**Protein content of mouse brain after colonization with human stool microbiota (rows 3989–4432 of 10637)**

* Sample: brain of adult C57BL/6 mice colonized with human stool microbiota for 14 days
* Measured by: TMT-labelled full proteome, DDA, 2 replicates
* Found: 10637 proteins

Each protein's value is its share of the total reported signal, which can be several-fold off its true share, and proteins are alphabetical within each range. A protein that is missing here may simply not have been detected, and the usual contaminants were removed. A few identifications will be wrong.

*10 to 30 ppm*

| gene | accession |
| --- | --- |
| Abca3 | Q8R420 |
| Abcb10 | Q9JI39 |
| Abcb4 | P21440 |
| Abcb9 | Q9JJ59 |
| Abcc1 | O35379 |
| Abcc4 | E9Q236 |
| Abhd3 | Q91ZH7 |
| Acot13 | Q9CQR4 |
| Actl6b | Q99MR0 |
| Adarb1 | Q91ZS8 |
| Adck1 | Q9D0L4 |
| Adcy3 | Q8VHH7 |
| Adgrl2 | Q8JZZ7 |
| Afg1l | Q3V384 |
| Afg2a | Q3UMC0 |
| Afm | O89020 |
| Ago3 | Q8CJF9 |
| Ahsa2 | Q8N9S3 |
| Aldh3b1 | Q80VQ0 |
| Amigo1 | Q80ZD8 |
| Ankrd13d | Q6PD24 |
| Ankrd34b | Q3UUF8 |
| Ankrd44 | B2RXR6 |
| Anks1a | P59672 |
| Ano8 | Q6PB70 |
| Anp32b | Q9EST5 |
| Ap1s1 | P61967 |
| Arfip1 | G5E8V9 |
| Arhgap25 | Q8BYW1 |
| Arhgef10 | Q8C033 |
| Arhgef16 | Q3U5C8 |
| Arhgef17 | Q80U35 |
| Armcx3 | Q8BHS6 |
| Ascc2 | Q91WR3 |
| Aspg | A0JNU3 |
| Atg2a | Q6P4T0 |
| Atg3 | Q9CPX6 |
| Atp6v1b1 | Q91YH6 |
| Atp8a2 | P98200 |
| Atrn | Q9WU60 |
| AW551984 | Q8BGF0 |
| Bag1 | Q60739 |
| Baiap2l1 | Q9DBJ3 |
| Baiap2l2 | Q80Y61 |
| Bap1 | Q99PU7 |
| Bid | P70444 |
| Bola2 | Q8BGS2 |
| Bola3 | Q8CEI1 |
| Borcs5 | Q9D920 |
| Brcc3 | P46737 |
| Btf3 | Q64152 |
| C1qc | Q02105 |
| Camk1 | Q91YS8 |
| Capg | P24452 |
| Capn7 | Q9R1S8 |
| Capns1 | O88456 |
| Cars2 | Q8BYM8 |
| Cbr2 | P08074 |
| Ccdc141 | E9Q8Q6 |
| Ccdc85a | Q5SP85 |
| Ccm2 | Q8K2Y9 |
| Cdc16 | Q8R349 |
| Cdh1 | P09803 |
| Cdh8 | P97291 |
| Cdk13 | Q69ZA1 |
| Cdkn1b | P46414 |
| Cdkn2aip | Q8BI72 |
| Cers2 | Q924Z4 |
| Cfdp1 | O88271 |
| Ciao3 | Q7TMW6 |
| Clcc1 | Q99LI2 |
| Clcn2 | Q9R0A1 |
| Clec2l | P0C7M9 |
| Clgn | P52194 |
| Clic6 | Q8BHB9 |
| Clip3 | B9EHT4 |
| Clstn3 | Q99JH7 |
| Cnnm1 | Q0GA42 |
| Cnnm3 | Q32NY4 |
| Cnot10 | Q8BH15 |
| Cog2 | Q921L5 |
| Cog4 | Q8R1U1 |
| Col18a1 | P39061 |
| Col4a2 | P08122 |
| Col6a5 | A6H584 |
| Commd5 | Q8R395 |
| Comtd1 | Q8BIG7 |
| Coq5 | Q9CXI0 |
| Coq7 | P97478 |
| Cpne9 | Q1RLL3 |
| Cpq | Q9WVJ3 |
| Cpsf2 | O35218 |
| Csdc2 | Q91YQ3 |
| Cstf1 | Q99LC2 |
| Ctps2 | P70303 |
| Ctr9 | Q62018 |
| Ctsz | Q9WUU7 |
| Cyria | Q8BHZ0 |
| Dars2 | Q8BIP0 |
| Dcaf1 | Q80TR8 |
| Dcaf8 | Q8N7N5 |
| Ddx39a | Q8VDW0 |
| Def8 | Q99J78 |
| Dennd1a | Q8K382 |
| Dennd4a | E9Q8V6 |
| Dhcr24 | Q8VCH6 |
| Dhrs11 | Q3U0B3 |
| Dhx57 | Q6P5D3 |
| Dis3 | Q9CSH3 |
| Doc2a | Q7TNF0 |
| Dpp8 | Q80YA7 |
| Dysf | Q9ESD7 |
| Dzank1 | Q8C008 |
| Edil3 | O35474 |
| Efnb3 | O35393 |
| Eif1 | P48024 |
| Eif2b5 | Q8CHW4 |
| Elavl2 | Q60899 |
| Emb | P21995 |
| Emc2 | Q9CRD2 |
| Emilin1 | Q99K41 |
| Eml6 | Q5SQM0 |
| Entpd5 | Q9WUZ9 |
| Eny2 | Q9JIX0 |
| Epdr1 | Q99M71 |
| Epm2a | Q9WUA5 |
| Ergic1 | Q9DC16 |
| Ergic3 | Q9CQE7 |
| Erlec1 | Q8VEH8 |
| Fam107b | Q3TGF2 |
| Fam120b | Q6RI63 |
| Fam83h | Q148V8 |
| Far1 | Q922J9 |
| Fchsd2 | Q3USJ8 |
| Fer | P70451 |
| Fgfr1op2 | Q9CRA9 |
| Fig4 | Q91WF7 |
| Foxk1 | P42128 |
| Frmd4a | Q8BIE6 |
| Frrs1l | B1AXV0 |
| Fto | Q8BGW1 |
| Fyttd1 | Q91Z49 |
| Gabarap | Q9DCD6 |
| Galk2 | Q68FH4 |
| Galnt11 | Q921L8 |
| Gas2 | P11862 |
| Gbp2 | Q9Z0E6 |
| Gbp7 | Q91Z40 |
| Gcc1 | Q9D4H2 |
| Gfra2 | O08842 |
| Glmn | Q8BZM1 |
| Gna12 | P27600 |
| Gnl3 | Q8CI11 |
| Golga1 | Q9CW79 |
| Golim4 | Q8BXA1 |
| Gpld1 | O70362 |
| Grid1 | Q61627 |
| Grik2 | P39087 |
| Grik3 | B1AS29 |
| Grk6 | O70293 |
| Grsf1 | Q8C5Q4 |
| Gtf2e1 | Q9D0D5 |
| Guf1 | Q8C3X4 |
| H2-K1 | P01901 |
| Hacd2 | Q9D3B1 |
| Hace1 | Q3U0D9 |
| Hecw1 | Q8K4P8 |
| Hlcs | Q920N2 |
| Hs1bp3 | Q3TC93 |
| Hscb | Q8K3A0 |
| Hsd17b13 | Q8VCR2 |
| Hsd3b3 | P26150 |
| Hypk | Q9CR41 |
| Iah1 | Q9DB29 |
| Ifi47 | Q61635 |
| Ighm | P01872 |
| Iglon5 | Q8HW98 |
| Ikbkg | O88522 |
| Inhca | Q9DBD0 |
| Inpp5b | Q8K337 |
| Inppl1 | Q6P549 |
| IntS13 | Q8QZV7 |
| Ints6 | Q6PCM2 |
| Ireb2 | Q811J3 |
| Irgm1 | Q60766 |
| Isca2 | Q9DCB8 |
| Itfg2 | Q91WI7 |
| Itga3 | Q62470 |
| Itgam | P05555 |
| Itih1 | Q61702 |
| Itm2b | O89051 |
| Itm2c | Q91VK4 |
| Itprid2 | Q922B9 |
| Ivns1abp | Q920Q8 |
| Jakmip3 | Q5DTN8 |
| Jmy | Q9QXM1 |
| Kank2 | Q8BX02 |
| Katnb1 | Q8BG40 |
| Kcna4 | Q61423 |
| Kcnn2 | P58390 |
| Kctd8 | Q50H33 |
| Kif1c | O35071 |
| Kif3c | O35066 |
| Klhl22 | Q99JN2 |
| Lamtor3 | O88653 |
| Larp4 | Q8BWW4 |
| Larp6 | Q8BN59 |
| Lgals9 | O08573 |
| Lgmn | O89017 |
| Lifr | P42703 |
| Lman2 | Q9DBH5 |
| Lpar1 | P61793 |
| Lpin1 | Q91ZP3 |
| Lrch1 | P62046 |
| Lsm14b | Q8CGC4 |
| Luc7l | Q9CYI4 |
| Lum | P51885 |
| Lxn | P70202 |
| Macrod2 | Q3UYG8 |
| Map3k7 | Q62073 |
| Map6d1 | Q14BB9 |
| Mast3 | Q3U214 |
| Mast4 | Q811L6 |
| Mb21d2 | Q8C525 |
| Mdga1 | Q0PMG2 |
| Mdp1 | Q9D967 |
| Memo1 | Q91VH6 |
| Mfn1 | Q811U4 |
| Mgam | A0A571BF69 |
| Micall1 | Q8BGT6 |
| Mindy1 | Q76LS9 |
| Mindy2 | Q6PDI6 |
| Mios | Q8VE19 |
| Mpi | Q924M7 |
| Mroh1 | E0CZ22 |
| Mrpl45 | Q9D0Q7 |
| Mrpl46 | Q9EQI8 |
| Mrpl47 | Q8K2Y7 |
| Mrpl9 | Q99N94 |
| Mrps10 | Q80ZK0 |
| Mrps12 | O35680 |
| Mrps18a | Q99N85 |
| Mrps2 | Q924T2 |
| Mrps23 | Q8VE22 |
| Mrps27 | Q8BK72 |
| Mrps6 | P58064 |
| Msrb2 | Q78J03 |
| Mtatp8 | P03930 |
| Mterf2 | Q8BKY8 |
| Mtmr6 | Q8VE11 |
| Mtus2 | Q3UHD3 |
| Nacad | Q5SWP3 |
| Naga | Q9QWR8 |
| Ncbp1 | Q3UYV9 |
| Ncbp3 | Q8BZR9 |
| Nck2 | O55033 |
| Ndufaf5 | A2APY7 |
| Nelfb | Q8C4Y3 |
| Nipsnap3b | Q9CQE1 |
| Npc1 | O35604 |
| Nr3c1 | P06537 |
| Nt5c2 | Q3V1L4 |
| Nt5c3b | Q3UFY7 |
| Nup188 | Q6ZQH8 |
| Nup85 | Q8R480 |
| Nxf1 | Q99JX7 |
| Ogfrl1 | Q8VE52 |
| Opalin | Q7M750 |
| Osbpl2 | Q8BX94 |
| Otulin | Q3UCV8 |
| Pcdh17 | E9PXF0 |
| Pcmtd1 | P59913 |
| Pcnt | P48725 |
| Pdcd11 | Q6NS46 |
| Pdcd4 | Q61823 |
| Pde4dip | Q80YT7 |
| Pes1 | Q9EQ61 |
| Pex14 | Q9R0A0 |
| Pex6 | Q99LC9 |
| Pfdn5 | Q9WU28 |
| Phf5a | P83870 |
| Phyhd1 | Q9DB26 |
| Pi4kb | Q8BKC8 |
| Pik3cb | Q8BTI9 |
| Pip5k1a | P70182 |
| Pkn2 | Q8BWW9 |
| Pkp2 | Q9CQ73 |
| Pla2g7 | Q60963 |
| Plbd2 | Q3TCN2 |
| Pld1 | Q9Z280 |
| Pld2 | P97813 |
| Plgrkt | Q9D3P8 |
| Plppr3 | Q7TPB0 |
| Pmvk | Q9D1G2 |
| Polb | Q8K409 |
| Polr2e | Q80UW8 |
| Ppfibp2 | O35711 |
| Ppp1r37 | Q8BKR5 |
| Ppp2r5b | Q6PD28 |
| Ppp6c | Q9CQR6 |
| Prkaa2 | Q8BRK8 |
| Prkg1 | P0C605 |
| Prmt3 | Q922H1 |
| Prmt7 | Q922X9 |
| Psme3 | P61290 |
| Psme3ip1 | Q91WE2 |
| Ptpn12 | P35831 |
| Ptpn2 | Q06180 |
| Ptprg | Q05909 |
| Ptprn | Q60673 |
| Pts | Q9R1Z7 |
| Purg | Q8R4E6 |
| Pwp1 | Q99LL5 |
| Q9CRC3 | Q9CRC3 |
| Rab27b | Q99P58 |
| Rab3ip | Q68EF0 |
| Rab43 | Q8CG50 |
| Rae1 | Q8C570 |
| Ralb | Q9JIW9 |
| Ralyl | Q8BTF8 |
| Rap2a | Q80ZJ1 |
| Rbbp5 | Q8BX09 |
| Rbck1 | Q9WUB0 |
| Rbm10 | Q99KG3 |
| Rbm3 | O89086 |
| Rbm33 | Q9CXK9 |
| Rbmxl1 | Q91VM5 |
| Reep6 | Q9JM62 |
| Renbp | P82343 |
| Rfk | Q8CFV9 |
| Rftn1 | Q6A0D4 |
| Rgs20 | Q9QZB1 |
| Rnf25 | Q9QZR0 |
| Rpap1 | Q80TE0 |
| Rpl22 | P67984 |
| Rprd1b | Q9CSU0 |
| Rprd2 | Q6NXI6 |
| Rps6ka3 | P18654 |
| Rraga | Q80X95 |
| Rrm1 | P07742 |
| Rwdd1 | Q9CQK7 |
| Sbf2 | E9PXF8 |
| Sc5d | O88822 |
| Sec11c | Q9D8V7 |
| Serhl | Q9EPB5 |
| Serpina1b | P22599 |
| Serpinb9 | O08797 |
| Serpind1 | P49182 |
| Serpini1 | O35684 |
| Sf3b5 | Q923D4 |
| Shisa6 | Q3UH99 |
| Shoc2 | O88520 |
| Skic8 | Q9ERF3 |
| Slc14a1 | Q8VHL0 |
| Slc20a1 | Q61609 |
| Slc25a16 | Q8C0K5 |
| Slc25a21 | Q8BZ09 |
| Slc6a7 | Q6PGE7 |
| Slc8a3 | S4R2P9 |
| Slc9a6 | A1L3P4 |
| Smarcal1 | Q8BJL0 |
| Smg6 | P61406 |
| Smg9 | Q9DB90 |
| Smpd4 | Q6ZPR5 |
| Snf8 | Q9CZ28 |
| Snrnp40 | Q6PE01 |
| Snrpd3 | P62320 |
| Snx17 | Q8BVL3 |
| Snx29 | Q9D3S3 |
| Snx9 | Q91VH2 |
| Sod3 | O09164 |
| Sorbs3 | Q9R1Z8 |
| Spag1 | Q80ZX8 |
| Speg | Q62407 |
| Spryd7 | Q3TFQ1 |
| Steap3 | Q8CI59 |
| Stk11 | Q9WTK7 |
| Ston2 | Q8BZ60 |
| Strada | Q3UUJ4 |
| Strip2 | Q8C9H6 |
| Stx17 | Q9D0I4 |
| Stx5 | Q8K1E0 |
| Sugp1 | Q8CH02 |
| Surf4 | Q64310 |
| Susd2 | Q9DBX3 |
| Synm | Q70IV5 |
| Synpo2 | Q91YE8 |
| Synpr | Q8BGN8 |
| Tango2 | P54797 |
| Tasor | Q69ZR9 |
| Tbc1d13 | Q8R3D1 |
| Tbc1d5 | Q80XQ2 |
| Tbck | Q8BM85 |
| Tcf20 | Q9EPQ8 |
| Tdrd3 | Q91W18 |
| Tenm3 | Q9WTS6 |
| Tex10 | Q3URQ0 |
| Tgfbi | P82198 |
| Thoc5 | Q8BKT7 |
| Thoc7 | Q7TMY4 |
| Thumpd3 | P97770 |
| Timmdc1 | Q8BUY5 |
| Tmco1 | Q921L3 |
| Tmem109 | Q3UBX0 |
| Tmem143 | Q8VD26 |
| Tmem165 | P52875 |
| Tmem87a | Q8BXN9 |
| Tnpo2 | Q99LG2 |
| Top3b | Q9Z321 |
| Tpd52 | Q62393 |
| Tph2 | Q8CGV2 |
| Trappc1 | Q5NCF2 |
| Trmt112 | Q9DCG9 |
| Trmt6 | Q8CE96 |
| Tsr2 | Q8C8T8 |
| Ttc19 | Q8CC21 |
| Tut7 | Q5BLK4 |
| Txndc17 | Q9CQM5 |
| Uba52 | P62984 |
| Ubac1 | Q8VDI7 |
| Ube2r2 | Q6ZWZ2 |
| Ubqln4 | Q99NB8 |
| Ufc1 | Q9CR09 |
| Unc80 | Q8BLN6 |
| Uqcc2 | Q9CQY6 |
| Usp11 | Q99K46 |
| Vezt | Q3ZK22 |
| Vrk1 | Q80X41 |
| Wapl | Q65Z40 |
| Wars2 | Q9CYK1 |
| Washc1 | Q8VDD8 |
| Wdr91 | Q7TMQ7 |
| Wipi2 | Q80W47 |
| Xpot | Q9CRT8 |
| Xrcc1 | Q60596 |
| Ythdc1 | E9Q5K9 |
| Zbtb8os | Q505B7 |
| Zer1 | Q80ZJ6 |
| Zfr2 | E9Q5M4 |
| Zmynd8 | A2A484 |
| Znf22 | Q9ERU3 |
| Znf365 | Q8BG89 |
| Zpr1 | Q62384 |
| Zwint | Q9CQU5 |